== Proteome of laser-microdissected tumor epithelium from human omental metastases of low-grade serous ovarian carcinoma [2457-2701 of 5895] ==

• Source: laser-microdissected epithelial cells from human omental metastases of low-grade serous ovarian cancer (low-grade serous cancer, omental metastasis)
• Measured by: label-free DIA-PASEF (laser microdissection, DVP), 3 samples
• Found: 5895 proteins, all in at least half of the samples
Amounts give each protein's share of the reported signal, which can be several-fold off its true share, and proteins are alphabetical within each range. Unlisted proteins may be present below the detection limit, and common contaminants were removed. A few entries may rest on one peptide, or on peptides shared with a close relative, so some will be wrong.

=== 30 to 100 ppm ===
• AAAS (Aladin) [Q9NRG9]
• ABCC4 (ATP-binding cassette sub-family C member 4) [O15439]
• ACOX1 (Peroxisomal acyl-coenzyme A oxidase 1) [Q15067]
• ACSF2 (Medium-chain acyl-CoA ligase ACSF2, mitochondrial) [Q96CM8]
• ACSS2 (Acetyl-coenzyme A synthetase, cytoplasmic) [Q9NR19]
• ADAP1 (Arf-GAP with dual PH domain-containing protein 1) [O75689]
• ADD2 (Beta-adducin) [P35612]
• ADSL (Adenylosuccinate lyase) [P30566]
• AGR2 (Anterior gradient protein 2 homolog) [O95994]
• AKAP17A (A-kinase anchor protein 17A) [Q02040]
• ANTXR2 (Anthrax toxin receptor 2) [P58335]
• AQR (RNA helicase aquarius) [O60306]
• ARFGAP3 (ADP-ribosylation factor GTPase-activating protein 3) [Q9NP61]
• ARHGEF7 (Rho guanine nucleotide exchange factor 7) [Q14155]
• ARL6IP6 (ADP-ribosylation factor-like protein 6-interacting protein 6) [Q8N6S5]
• ARMCX3 (Armadillo repeat-containing X-linked protein 3) [Q9UH62]
• ASF1A (Histone chaperone ASF1A) [Q9Y294]
• ATP5MK (ATP synthase F(0) complex subunit k, mitochondrial) [Q96IX5]
• BAG3 (BAG family molecular chaperone regulator 3) [O95817]
• BCAT2 (Branched-chain-amino-acid aminotransferase, mitochondrial) [O15382]
• BCL2L1 (Bcl-2-like protein 1) [Q07817]
• BMS1 (Ribosome biogenesis protein BMS1 homolog) [Q14692]
• C11orf98 (Uncharacterized protein C11orf98) [E9PRG8]
• CA1 (Carbonic anhydrase 1) [P00915]
• CARD19 (Caspase recruitment domain-containing protein 19) [Q96LW7]
• CARS1 (Cysteine--tRNA ligase, cytoplasmic) [P49589]
• CCDC124 (Coiled-coil domain-containing protein 124) [Q96CT7]
• CCDC9 (Coiled-coil domain-containing protein 9) [Q9Y3X0]
• CCNK (Cyclin-K) [O75909]
• CD2AP (CD2-associated protein) [Q9Y5K6]
• CELF1 (CUGBP Elav-like family member 1) [Q92879]
• CEPT1 (Choline/ethanolaminephosphotransferase 1) [Q9Y6K0]
• CERS2 (Ceramide synthase 2) [Q96G23]
• CGGBP1 (CGG triplet repeat-binding protein 1) [Q9UFW8]
• CHCHD6 (MICOS complex subunit MIC25) [Q9BRQ6]
• CHORDC1 (Cysteine and histidine-rich domain-containing protein 1) [Q9UHD1]
• CIAO2B (Cytosolic iron-sulfur assembly component 2B) [Q9Y3D0]
• CIAPIN1 (Anamorsin) [Q6FI81]
• CIB1 (Calcium and integrin-binding protein 1) [Q99828]
• CISD1 (CDGSH iron-sulfur domain-containing protein 1) [Q9NZ45]
• CLMN (Calmin) [Q96JQ2]
• CLUH (Clustered mitochondria protein homolog) [O75153]
• CNPY3 (Protein canopy homolog 3) [Q9BT09]
• COG6 (Conserved oligomeric Golgi complex subunit 6) [Q9Y2V7]
• COG7 (Conserved oligomeric Golgi complex subunit 7) [P83436]
• CPNE2 (Copine-2) [Q96FN4]
• CPPED1 (Serine/threonine-protein phosphatase CPPED1) [Q9BRF8]
• CPSF3 (Cleavage and polyadenylation specificity factor subunit 3) [Q9UKF6]
• CSNK1A1 (Casein kinase I isoform alpha) [P48729]
• CTSV (Cathepsin L2) [O60911]
• DAP (Death-associated protein 1) [P51397]
• DAPL1 (Death-associated protein-like 1) [A0PJW8]
• DARS2 (Aspartate--tRNA ligase, mitochondrial) [Q6PI48]
• DAZAP1 (DAZ-associated protein 1) [Q96EP5]
• DCAF1 (DDB1- and CUL4-associated factor 1) [Q9Y4B6]
• DDX51 (ATP-dependent RNA helicase DDX51) [Q8N8A6]
• DDX56 (Probable ATP-dependent RNA helicase DDX56) [Q9NY93]
• DFFA (DNA fragmentation factor subunit alpha) [O00273]
• DFFB (DNA fragmentation factor subunit beta) [O76075]
• DHCR24 (Delta(24)-sterol reductase) [Q15392]
• DHODH (Dihydroorotate dehydrogenase (quinone), mitochondrial) [Q02127]
• DIAPH1 (Protein diaphanous homolog 1) [O60610]
• DNAJC5 (DnaJ homolog subfamily C member 5) [Q9H3Z4]
• DNAJC9 (DnaJ homolog subfamily C member 9) [Q8WXX5]
• DOCK6 (Dedicator of cytokinesis protein 6) [Q96HP0]
• DRC3 (Dynein regulatory complex subunit 3) [Q9H069]
• EFCAB5 (EF-hand calcium-binding domain-containing protein 5) [A4FU69]
• EIF2A (Eukaryotic translation initiation factor 2A) [Q9BY44]
• ELOC (Elongin-C) [Q15369]
• EMC2 (ER membrane protein complex subunit 2) [Q15006]
• EMG1 (Ribosomal RNA small subunit methyltransferase NEP1) [Q92979]
• EPM2AIP1 (EPM2A-interacting protein 1) [Q7L775]
• EXOSC4 (Exosome complex component RRP41) [Q9NPD3]
• FAM169A (Soluble lamin-associated protein of 75 kDa) [Q9Y6X4]
• FBXO22 (F-box only protein 22) [Q8NEZ5]
• FECH (Ferrochelatase, mitochondrial) [P22830]
• FGF2 (Fibroblast growth factor 2) [P09038]
• FIS1 (Mitochondrial fission 1 protein) [Q9Y3D6]
• FKBP8 (Peptidyl-prolyl cis-trans isomerase FKBP8) [Q14318]
• FSIP2 (Fibrous sheath-interacting protein 2) [Q5CZC0]
• FTO (Alpha-ketoglutarate-dependent dioxygenase FTO) [Q9C0B1]
• GATAD2B (Transcriptional repressor p66-beta) [Q8WXI9]
• GATD1 (Glutamine amidotransferase-like class 1 domain-containing protein 1) [Q8NB37]
• GCDH (Glutaryl-CoA dehydrogenase, mitochondrial) [Q92947]
• GGH (Gamma-glutamyl hydrolase) [Q92820]
• GIT1 (ARF GTPase-activating protein GIT1) [Q9Y2X7]
• GLIPR2 (Golgi-associated plant pathogenesis-related protein 1) [Q9H4G4]
• GNAQ (Guanine nucleotide-binding protein G(q) subunit alpha) [P50148]
• GNL2 (Nucleolar GTP-binding protein 2) [Q13823]
• GOLPH3L (Golgi phosphoprotein 3-like) [Q9H4A5]
• GOSR1 (Golgi SNAP receptor complex member 1) [O95249]
• GPNMB (Transmembrane glycoprotein NMB) [Q14956]
• GTF3C4 (General transcription factor 3C polypeptide 4) [Q9UKN8]
• HDHD2 (Haloacid dehalogenase-like hydrolase domain-containing protein 2) [Q9H0R4]
• HEBP2 (Heme-binding protein 2) [Q9Y5Z4]
• HEXIM1 (Protein HEXIM1) [O94992]
• HLA-DQB1 (HLA class II histocompatibility antigen, DQ beta 1 chain) [P01920]
• HMBS (Porphobilinogen deaminase) [P08397]
• HMCN1 (Hemicentin-1) [Q96RW7]
• HMGN5 (High mobility group nucleosome-binding domain-containing protein 5) [P82970]
• HRG (Histidine-rich glycoprotein) [P04196]
• HTRA2 (Serine protease HTRA2, mitochondrial) [O43464]
• IFITM3 (Interferon-induced transmembrane protein 3) [Q01628]
• IGBP1 (Immunoglobulin-binding protein 1) [P78318]
• IGF2BP3 (Insulin-like growth factor 2 mRNA-binding protein 3) [O00425]
• IGHV4-61/IGHV4-39/IGHV4-59/… (Immunoglobulin heavy variable 4-61) [A0A0C4DH41]
• INPP1 (Inositol polyphosphate 1-phosphatase) [P49441]
• INTS11 (Integrator complex subunit 11) [Q5TA45]
• INTS13 (Integrator complex subunit 13) [Q9NVM9]
• ITPK1 (Inositol-tetrakisphosphate 1-kinase) [Q13572]
• KDM1A (Lysine-specific histone demethylase 1A) [O60341]
• KDSR (3-ketodihydrosphingosine reductase) [Q06136]
• KIF13B (Kinesin-like protein KIF13B) [Q9NQT8]
• KIF15 (Kinesin-like protein KIF15) [Q9NS87]
• L2HGDH (L-2-hydroxyglutarate dehydrogenase, mitochondrial) [Q9H9P8]
• LARS2 (Leucine--tRNA ligase, mitochondrial) [Q15031]
• LMAN2L (VIP36-like protein) [Q9H0V9]
• LNPEP (Leucyl-cystinyl aminopeptidase) [Q9UIQ6]
• LRG1 (Leucine-rich alpha-2-glycoprotein) [P02750]
• LSM4 (U6 snRNA-associated Sm-like protein LSm4) [Q9Y4Z0]
• LSS (Lanosterol synthase) [P48449]
• LZTFL1 (Leucine zipper transcription factor-like protein 1) [Q9NQ48]
• MACROD1 (ADP-ribose glycohydrolase MACROD1) [Q9BQ69]
• MAN2C1 (Alpha-mannosidase 2C1) [Q9NTJ4]
• MAPK13 (Mitogen-activated protein kinase 13) [O15264]
• MAPK14 (Mitogen-activated protein kinase 14) [Q16539]
• MARCKS (Myristoylated alanine-rich C-kinase substrate) [P29966]
• MBNL1 (Muscleblind-like protein 1) [Q9NR56]
• MED23 (Mediator of RNA polymerase II transcription subunit 23) [Q9ULK4]
• METTL13 (eEF1A lysine and N-terminal methyltransferase) [Q8N6R0]
• METTL16 (RNA N(6)-adenosine-methyltransferase METTL16) [Q86W50]
• METTL3 (N(6)-adenosine-methyltransferase catalytic subunit METTL3) [Q86U44]
• MFF (Mitochondrial fission factor) [Q9GZY8]
• MFN2 (Mitofusin-2) [O95140]
• MMAB (Corrinoid adenosyltransferase MMAB) [Q96EY8]
• MRPL11 (Large ribosomal subunit protein uL11m) [Q9Y3B7]
• MRPL15 (Large ribosomal subunit protein uL15m) [Q9P015]
• MRPL18 (Large ribosomal subunit protein uL18m) [Q9H0U6]
• MRPL24 (Large ribosomal subunit protein uL24m) [Q96A35]
• MRPL50 (Large ribosomal subunit protein mL50) [Q8N5N7]
• MRPS24 (Small ribosomal subunit protein uS3m) [Q96EL2]
• MRPS31 (Small ribosomal subunit protein mS31) [Q92665]
• MSRA (Mitochondrial peptide methionine sulfoxide reductase) [Q9UJ68]
• MT-CYB (Cytochrome b) [P00156]
• MT-ND4 (NADH-ubiquinone oxidoreductase chain 4) [P03905]
• MYO6 (Unconventional myosin-VI) [Q9UM54]
• NAA50 (N-alpha-acetyltransferase 50) [Q9GZZ1]
• NAXD (ATP-dependent (S)-NAD(P)H-hydrate dehydratase) [Q8IW45]
• NDUFA8 (NADH dehydrogenase [ubiquinone] 1 alpha subcomplex subunit 8) [P51970]
• NDUFB8 (NADH dehydrogenase [ubiquinone] 1 beta subcomplex subunit 8, mitochondrial) [O95169]
• NDUFS6 (NADH dehydrogenase [ubiquinone] iron-sulfur protein 6, mitochondrial) [O75380]
• NEK7 (Serine/threonine-protein kinase Nek7) [Q8TDX7]
• NENF (Neudesin) [Q9UMX5]
• NES (Nestin) [P48681]
• NFS1 (Cysteine desulfurase) [Q9Y697]
• NKTR (NK-tumor recognition protein) [P30414]
• NOC2L (Nucleolar complex protein 2 homolog) [Q9Y3T9]
• NOC3L (Nucleolar complex protein 3 homolog) [Q8WTT2]
• NSMCE4A (Non-structural maintenance of chromosomes element 4 homolog A) [Q9NXX6]
• NTHL1 (Endonuclease III-like protein 1) [P78549]
• NUDT16 (U8 snoRNA-decapping enzyme) [Q96DE0]
• NUDT5 (ADP-sugar pyrophosphatase) [Q9UKK9]
• NUP58 (Nucleoporin p58/p45) [Q9BVL2]
• NUP62 (Nuclear pore glycoprotein p62) [P37198]
• PAX8 (Paired box protein Pax-8) [Q06710]
• PBXIP1 (Pre-B-cell leukemia transcription factor-interacting protein 1) [Q96AQ6]
• PDE12 (2',5'-phosphodiesterase 12) [Q6L8Q7]
• PDS5B (Sister chromatid cohesion protein PDS5 homolog B) [Q9NTI5]
• PGP (Glycerol-3-phosphate phosphatase) [A6NDG6]
• PHF2 (Lysine-specific demethylase PHF2) [O75151]
• PHF6 (PHD finger protein 6) [Q8IWS0]
• PIGS (GPI-anchor transamidase component PIGS) [Q96S52]
• PLXDC2 (Plexin domain-containing protein 2) [Q6UX71]
• PNPLA6 (Patatin-like phospholipase domain-containing protein 6) [Q8IY17]
• POLR1D (DNA-directed RNA polymerases I and III subunit RPAC2) [P0DPB6]
• PPCS (Phosphopantothenate--cysteine ligase) [Q9HAB8]
• PPM1A (Protein phosphatase 1A) [P35813]
• PPP1R1B (Protein phosphatase 1 regulatory subunit 1B) [Q9UD71]
• PQBP1 (Polyglutamine-binding protein 1) [O60828]
• PRXL2A (Peroxiredoxin-like 2A) [Q9BRX8]
• PUM3 (Pumilio homolog 3) [Q15397]
• PUS7 (Pseudouridylate synthase 7 homolog) [Q96PZ0]
• PWP1 (Periodic tryptophan protein 1 homolog) [Q13610]
• RAB27A (Ras-related protein Rab-27A) [P51159]
• RAB3D (Ras-related protein Rab-3D) [O95716]
• RBM28 (RNA-binding protein 28) [Q9NW13]
• RHOT1 (Mitochondrial Rho GTPase 1) [Q8IXI2]
• RHOT2 (Mitochondrial Rho GTPase 2) [Q8IXI1]
• ROPN1L (Ropporin-1-like protein) [Q96C74]
• S100A9 (Protein S100-A9) [P06702]
• SARG (Specifically androgen-regulated gene protein) [Q9BW04]
• SARS2 (Serine--tRNA ligase, mitochondrial) [Q9NP81]
• SART1 (U4/U6.U5 tri-snRNP-associated protein 1) [O43290]
• SCAMP3 (Secretory carrier-associated membrane protein 3) [O14828]
• SCFD2 (Sec1 family domain-containing protein 2) [Q8WU76]
• SCYL1 (N-terminal kinase-like protein) [Q96KG9]
• SERPINF1 (Pigment epithelium-derived factor) [P36955]
• SF3B4 (Splicing factor 3B subunit 4) [Q15427]
• SH3GLB1 (Endophilin-B1) [Q9Y371]
• SH3PXD2B (SH3 and PX domain-containing protein 2B) [A1X283]
• SLC34A2 (Sodium-dependent phosphate transport protein 2B) [O95436]
• SMARCA2 (SWI/SNF-related matrix-associated actin-dependent regulator of chromatin subfamily A member 2) [P51531]
• SNTB1 (Beta-1-syntrophin) [Q13884]
• SNX1 (Sorting nexin-1) [Q13596]
• SRRM1 (Serine/arginine repetitive matrix protein 1) [Q8IYB3]
• SS18 (Protein SSXT) [Q15532]
• SSR3 (Translocon-associated protein subunit gamma) [Q9UNL2]
• STAG2 (Cohesin subunit SA-2) [Q8N3U4]
• STAT2 (Signal transducer and activator of transcription 2) [P52630]
• STAT6 (Signal transducer and activator of transcription 6) [P42226]
• STX4 (Syntaxin-4) [Q12846]
• STX7 (Syntaxin-7) [O15400]
• SUGP2 (SURP and G-patch domain-containing protein 2) [Q8IX01]
• SWAP70 (Switch-associated protein 70) [Q9UH65]
• TAX1BP3 (Tax1-binding protein 3) [O14907]
• TBC1D9B (TBC1 domain family member 9B) [Q66K14]
• TERF2IP (Telomeric repeat-binding factor 2-interacting protein 1) [Q9NYB0]
• TLN2 (Talin-2) [Q9Y4G6]
• TM9SF3 (Transmembrane 9 superfamily member 3) [Q9HD45]
• TMEM115 (Transmembrane protein 115) [Q12893]
• TMEM65 (Transmembrane protein 65) [Q6PI78]
• TMT1B (Thiol S-methyltransferase TMT1B) [Q6UX53]
• TOM1L2 (TOM1-like protein 2) [Q6ZVM7]
• TRAPPC4 (Trafficking protein particle complex subunit 4) [Q9Y296]
• TRAPPC5 (Trafficking protein particle complex subunit 5) [Q8IUR0]
• TRDN (Triadin) [Q13061]
• TTC38 (Tetratricopeptide repeat protein 38) [Q5R3I4]
• TXNRD2 (Thioredoxin reductase 2, mitochondrial) [Q9NNW7]
• UBL4A (Ubiquitin-like protein 4A) [P11441]
• UBXN7 (UBX domain-containing protein 7) [O94888]
• URI1 (Unconventional prefoldin RPB5 interactor 1) [O94763]
• UTP14A (U3 small nucleolar RNA-associated protein 14 homolog A) [Q9BVJ6]
• UTP25 (U3 small nucleolar RNA-associated protein 25 homolog) [Q68CQ4]
• VAC14 (Protein VAC14 homolog) [Q08AM6]
• VPS18 (Vacuolar protein sorting-associated protein 18 homolog) [Q9P253]
• WASL (Actin nucleation-promoting factor WASL) [O00401]
• WDR36 (WD repeat-containing protein 36) [Q8NI36]
• XAB2 (Pre-mRNA-splicing factor SYF1) [Q9HCS7]
• YTHDF3 (YTH domain-containing family protein 3) [Q7Z739]
• ZC3H4 (Zinc finger CCCH domain-containing protein 4) [Q9UPT8]
• ZC3HC1 (Zinc finger C3HC-type protein 1) [Q86WB0]
• ZMAT2 (Zinc finger matrin-type protein 2) [Q96NC0]
• ZMYND8 (MYND-type zinc finger-containing chromatin reader ZMYND8) [Q9ULU4]
• ZNF622 (Cytoplasmic 60S subunit biogenesis factor ZNF622) [Q969S3]
• ZNF806 (Zinc finger protein 806) [P0C7X5]